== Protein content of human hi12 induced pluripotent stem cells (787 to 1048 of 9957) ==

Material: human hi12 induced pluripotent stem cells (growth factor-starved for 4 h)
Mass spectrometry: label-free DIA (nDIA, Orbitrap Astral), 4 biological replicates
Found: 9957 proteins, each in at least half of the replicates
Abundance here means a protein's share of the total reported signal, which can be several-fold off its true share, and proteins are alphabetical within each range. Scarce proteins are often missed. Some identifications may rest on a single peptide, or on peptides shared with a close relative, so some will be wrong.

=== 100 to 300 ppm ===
Aconitate hydratase, mitochondrial (ACO2)
Proteasomal ubiquitin receptor ADRM1 (ADRM1)
S-adenosylhomocysteine hydrolase-like protein 1 (AHCYL1)
Delta-1-pyrroline-5-carboxylate synthase (ALDH18A1)
4-trimethylaminobutyraldehyde dehydrogenase (ALDH9A1)
AP-1 complex subunit beta-1 (AP1B1)
AP-2 complex subunit alpha-1 (AP2A1)
AP-2 complex subunit beta (AP2B1)
AP-3 complex subunit beta-1 (AP3B1)
Adipocyte plasma membrane-associated protein (APMAP)
Coatomer subunit delta (ARCN1)
Rho GTPase-activating protein 1 (ARHGAP1)
ADP-ribosylation factor-like protein 1 (ARL1)
ADP-ribosylation factor-like protein 2 (ARL2)
ATPase family AAA domain-containing protein 3A (ATAD3A)
ATP synthase F(1) complex subunit epsilon, mitochondrial (ATP5F1E/ATP5F1EP2)
ATP synthase F(0) complex subunit k, mitochondrial (ATP5MK)
ATP synthase peripheral stalk subunit F6, mitochondrial (ATP5PF)
V-type proton ATPase catalytic subunit A (ATP6V1A)
Apoptosis regulator BAX (BAX)
B-cell receptor-associated protein 31 (BCAP31)
BRCA2 and CDKN1A-interacting protein (BCCIP)
Bcl-2-associated transcription factor 1 (BCLAF1)
Transcription factor BTF3 (BTF3)
F-actin-capping protein subunit alpha-2 (CAPZA2)
Calcium-regulated heat-stable protein 1 (CARHSP1)
Cysteine--tRNA ligase, cytoplasmic (CARS1)
Cystathionine beta-synthase (CBS)
Cell cycle and apoptosis regulator protein 2 (CCAR2)
CD44 antigen (CD44)
Protein CDV3 homolog (CDV3)
Chromodomain-helicase-DNA-binding protein 4 (CHD4)
Charged multivesicular body protein 4b (CHMP4B)
Creatine kinase M-type (CKM)
Clathrin interactor 1 (CLINT1)
Protein cornichon homolog 4 (CNIH4)
Coatomer subunit beta (COPB1)
Coatomer subunit epsilon (COPE)
Coatomer subunit gamma-1 (COPG1)
Coatomer subunit gamma-2 (COPG2)
Coronin-1C (CORO1C)
Cytochrome c oxidase subunit 7A2, mitochondrial (COX7A2)
Cellular retinoic acid-binding protein 2 (CRABP2)
Crk-like protein (CRKL)
Quinone oxidoreductase (CRYZ)
Cold shock domain-containing protein E1 (CSDE1)
Casein kinase II subunit beta (CSNK2B)
Cysteine and glycine-rich protein 2 (CSRP2)
Catenin beta-1 (CTNNB1)
Catenin delta-1 (CTNND1)
CTP synthase 1 (CTPS1)
Cytochrome b5 type B (CYB5B)
Cytoplasmic FMR1-interacting protein 2 (CYFIP2)
ATP-dependent RNA helicase DDX42 (DDX42)
Delta(24)-sterol reductase (DHCR24)
Diablo IAP-binding mitochondrial protein (DIABLO)
H/ACA ribonucleoprotein complex subunit DKC1 (DKC1)
Dihydrolipoyl dehydrogenase, mitochondrial (DLD)
DnaJ homolog subfamily A member 1 (DNAJA1)
DnaJ homolog subfamily A member 2 (DNAJA2)
DnaJ homolog subfamily C member 7 (DNAJC7)
DnaJ homolog subfamily C member 8 (DNAJC8)
DnaJ homolog subfamily C member 9 (DNAJC9)
Dynamin-1-like protein (DNM1L)
Dynamin-2 (DNM2)
Developmental pluripotency-associated protein 4 (DPPA4)
Cytoplasmic dynein 1 intermediate chain 2 (DYNC1I2)
Dynein light chain roadblock-type 1 (DYNLRB1)
Probable rRNA-processing protein EBP2 (EBNA1BP2)
Endothelial differentiation-related factor 1 (EDF1)
EH domain-containing protein 4 (EHD4)
Eukaryotic translation initiation factor 1A, Y-chromosomal (EIF1AY)
Eukaryotic translation initiation factor 2A (EIF2A)
Eukaryotic translation initiation factor 2 subunit 2 (EIF2S2)
Eukaryotic translation initiation factor 3 subunit K (EIF3K)
Eukaryotic translation initiation factor 3 subunit L (EIF3L)
Eukaryotic translation initiation factor 4 gamma 2 (EIF4G2)
Elongin-B (ELOB)
Emerin (EMD)
Protein enabled homolog (ENAH)
Alpha-endosulfine (ENSA)
Epoxide hydrolase 1 (EPHX1)
Erlin-2 (ERLIN2)
Electron transfer flavoprotein subunit alpha, mitochondrial (ETFA)
Electron transfer flavoprotein subunit beta (ETFB)
Protein FAM3C (FAM3C)
Phenylalanine--tRNA ligase alpha subunit (FARSA)
Phenylalanine--tRNA ligase beta subunit (FARSB)
RNA 2'-O-methyltransferase FBLL1 (FBLL1)
Flap endonuclease 1 (FEN1)
Peptidyl-prolyl cis-trans isomerase FKBP10 (FKBP10)
Ferritin heavy chain (FTH1)
RNA-binding protein FXR1 (FXR1)
Glucose-6-phosphate 1-dehydrogenase (G6PD)
Glutamine--fructose-6-phosphate aminotransferase [isomerizing] 1 (GFPT1)
Guanine nucleotide-binding protein G(i) subunit alpha-2 (GNAI2)
Guanine nucleotide-binding protein-like 3 (GNL3)
Glyoxylate reductase/hydroxypyruvate reductase (GRHPR)
Glycogenin-1 (GYG1)
Very-long-chain (3R)-3-hydroxyacyl-CoA dehydratase 3 (HACD3)
Host cell factor 1 (HCFC1)
Histone deacetylase 2 (HDAC2)
Hepatoma-derived growth factor-related protein 2 (HDGFL2)
Vigilin (HDLBP)
Signal peptide peptidase (HM13)
Hydroxymethylglutaryl-CoA synthase, cytoplasmic (HMGCS1)
Non-histone chromosomal protein HMG-14 (HMGN1)
Heterogeneous nuclear ribonucleoprotein U-like protein 1 (HNRNPUL1)
Hypoxanthine-guanine phosphoribosyltransferase (HPRT1)
Insulin-degrading enzyme (IDE)
Isocitrate dehydrogenase [NADP], mitochondrial (IDH2)
Isopentenyl-diphosphate Delta-isomerase 1 (IDI1)
Kinesin-1 heavy chain (KIF5B)
La-related protein 1 (LARP1)
Vesicular integral-membrane protein VIP36 (LMAN2)
Prelamin-A/C (LMNA)
U6 snRNA-associated Sm-like protein LSm3 (LSM3)
Acyl-protein thioesterase 1 (LYPLA1)
MOB kinase activator 1B (MOB1B)
Mannose-P-dolichol utilization defect 1 protein (MPDU1)
Large ribosomal subunit protein bL12m (MRPL12)
Small ribosomal subunit protein mS34 (MRPS34)
Small ribosomal subunit protein uS7m (MRPS7)
mRNA turnover protein 4 homolog (MRTO4)
DNA mismatch repair protein Msh2 (MSH2)
Monofunctional C1-tetrahydrofolate synthase, mitochondrial (MTHFD1L)
Bifunctional methylenetetrahydrofolate dehydrogenase/cyclohydrolase, mitochondrial (MTHFD2)
Myeloid-derived growth factor (MYDGF)
Myosin light chain 3 (MYL3)
NEDD4-binding protein 1 (N4BP1)
Nicotinamide phosphoribosyltransferase (NAMPT)
RNA cytidine acetyltransferase (NAT10)
NADH dehydrogenase [ubiquinone] 1 alpha subcomplex subunit 5 (NDUFA5)
NADH dehydrogenase [ubiquinone] 1 beta subcomplex subunit 10 (NDUFB10)
Neurolysin, mitochondrial (NLN)
NACHT, LRR and PYD domains-containing protein 2 (NLRP2)
Glycylpeptide N-tetradecanoyltransferase 1 (NMT1)
Nucleolar complex protein 2 homolog (NOC2L)
U3 small nucleolar RNA-associated protein NOL7 (NOL7)
Nucleolar and coiled-body phosphoprotein 1 (NOLC1)
COUP transcription factor 2 (NR2F2)
Nuclear pore complex protein Nup107 (NUP107)
Nuclear pore complex protein Nup50 (NUP50)
OCIA domain-containing protein 1 (OCIAD1)
OCIA domain-containing protein 2 (OCIAD2)
Platelet-activating factor acetylhydrolase IB subunit beta (PAFAH1B1)
Platelet-activating factor acetylhydrolase IB subunit alpha1 (PAFAH1B3)
Serine/threonine-protein kinase PAK 1 (PAK1)
PEST proteolytic signal-containing nuclear protein (PCNP)
Programmed cell death protein 10 (PDCD10)
Programmed cell death protein 5 (PDCD5)
Programmed cell death 6-interacting protein (PDCD6IP)
Pyruvate dehydrogenase E1 component subunit beta, mitochondrial (PDHB)
Prefoldin subunit 6 (PFDN6)
5-phosphohydroxy-L-lysine phospho-lyase (PHYKPL)
Phosphatidylinositol transfer protein beta isoform (PITPNB)
5'-3' exonuclease PLD3 (PLD3)
Plectin (PLEC)
Perilipin-3 (PLIN3)
Phosphomevalonate kinase (PMVK)
Polyribonucleotide nucleotidyltransferase 1, mitochondrial (PNPT1)
POU domain, class 5, transcription factor 1 (POU5F1)
Inorganic pyrophosphatase 2, mitochondrial (PPA2)
Amidophosphoribosyltransferase (PPAT)
Peptidyl-prolyl cis-trans isomerase D (PPID)
Protein phosphatase 1G (PPM1G)
Protein phosphatase 1 regulatory subunit 12A (PPP1R12A)
Pre-mRNA-processing factor 40 homolog A (PRPF40A)
Pre-mRNA-processing factor 6 (PRPF6)
Pre-mRNA-processing-splicing factor 8 (PRPF8)
Ribose-phosphate pyrophosphokinase 1 (PRPS1)
Protein PRRC2C (PRRC2C)
Proteasome subunit beta type-4 (PSMB4)
26S proteasome non-ATPase regulatory subunit 12 (PSMD12)
26S proteasome non-ATPase regulatory subunit 13 (PSMD13)
26S proteasome non-ATPase regulatory subunit 5 (PSMD5)
Polypyrimidine tract-binding protein 2 (PTBP2)
Poly(U)-binding-splicing factor PUF60 (PUF60)
Dihydropteridine reductase (QDPR)
Ras-related protein Rab-10 (RAB10)
Ras-related protein Rab-1A (RAB1A)
Ras-related protein Rab-6A (RAB6A)
Ras-related protein Rab-6B (RAB6B)
Ran GTPase-activating protein 1 (RANGAP1)
RNA-binding protein 39 (RBM39)
RNA-binding protein 4 (RBM4)
Reticulocalbin-2 (RCN2)
Receptor expression-enhancing protein 5 (REEP5)
Replication protein A 70 kDa DNA-binding subunit (RPA1)
Ribosome production factor 2 homolog (RPF2)
Large ribosomal subunit protein eL42 (RPL36A)
Ribosomal protein eL42-like (RPL36AL)
Ribosome-binding protein 1 (RRBP1)
Ribonucleoside-diphosphate reductase large subunit (RRM1)
Protein S100-A13 (S100A13)
Protein S100-A6 (S100A6)
Small COPII coat GTPase SAR1A (SAR1A)
Sterol carrier protein 2 (SCP2)
Protein transport protein Sec31A (SEC31A)
Protein transport protein Sec61 subunit gamma (SEC61G)
Selenide, water dikinase 1 (SEPHS1)
Serpin B9 (SERPINB9)
Splicing factor 1 (SF1)
Splicing factor 3A subunit 1 (SF3A1)
Splicing factor 3B subunit 6 (SF3B6)
Small glutamine-rich tetratricopeptide repeat-containing protein alpha (SGTA)
Adapter SH3BGRL (SH3BGRL)
Monocarboxylate transporter 1 (SLC16A1)
Tricarboxylate transport protein, mitochondrial (SLC25A1)
Electrogenic aspartate/glutamate antiporter SLC25A13, mitochondrial (SLC25A13)
SWI/SNF-related matrix-associated actin-dependent regulator of chromatin subfamily A member 5 (SMARCA5)
SWI/SNF complex subunit SMARCC1 (SMARCC1)
U5 small nuclear ribonucleoprotein 200 kDa helicase (SNRNP200)
NHP2-like protein 1 (SNU13)
Sorbitol dehydrogenase (SORD)
Signal peptidase complex subunit 2 (SPCS2)
Kunitz-type protease inhibitor 1 (SPINT1)
Spectrin beta chain, non-erythrocytic 1 (SPTBN1)
Signal recognition particle receptor subunit beta (SRPRB)
Serrate RNA effector molecule homolog (SRRT)
Double-stranded RNA-binding protein Staufen homolog 1 (STAU1)
Stomatin-like protein 2, mitochondrial (STOML2)
Dolichyl-diphosphooligosaccharide--protein glycosyltransferase subunit STT3A (STT3A)
TAR DNA-binding protein 43 (TARDBP)
Threonine--tRNA ligase 2, cytoplasmic (TARS3)
Transcription elongation factor A protein 1 (TCEA1)
Treacle protein (TCOF1)
Transferrin receptor protein 1 (TFRC)
Thy-1 membrane glycoprotein (THY1)
Cytotoxic granule associated RNA binding protein TIA1 (TIA1)
Mitochondrial import inner membrane translocase subunit Tim13 (TIMM13)
Transmembrane 9 superfamily member 2 (TM9SF2)
Voltage-gated monoatomic cation channel TMEM109 (TMEM109)
Transmembrane protein 33 (TMEM33)
Transmembrane protein 43 (TMEM43)
182 kDa tankyrase-1-binding protein (TNKS1BP1)
Transportin-1 (TNPO1)
Mitochondrial import receptor subunit TOM40 homolog (TOMM40)
DNA topoisomerase 2-beta (TOP2B)
Tumor protein D52 (TPD52)
Tumor protein D54 (TPD52L2)
Nucleoprotein TPR (TPR)
Telomerase RNA component interacting RNase (TRIR)
Tetratricopeptide repeat protein 1 (TTC1)
Tubulin--tyrosine ligase-like protein 12 (TTLL12)
Tubulin alpha-1C chain (TUBA1C)
Thioredoxin reductase 1, cytoplasmic (TXNRD1)
SUMO-activating enzyme subunit 2 (UBA2)
Ubiquitin-associated protein 2-like (UBAP2L)
Ubiquilin-2 (UBQLN2)
Uridine-cytidine kinase 2 (UCK2)
Uridine 5'-monophosphate synthase (UMPS)
Putative cytochrome b-c1 complex subunit Rieske-like protein 1 (UQCRFS1P1)
Cytochrome b-c1 complex subunit 8 (UQCRQ)
Ubiquitin carboxyl-terminal hydrolase 10 (USP10)
Prefoldin subunit 3 (VBP1)
Vacuolar protein sorting-associated protein 26A (VPS26A)
Vacuolar protein sorting-associated protein 35 (VPS35)
WD repeat-containing protein 43 (WDR43)
5'-3' exoribonuclease 2 (XRN2)
Y-box-binding protein 3 (YBX3)
BUB3-interacting and GLEBS motif-containing protein ZNF207 (ZNF207)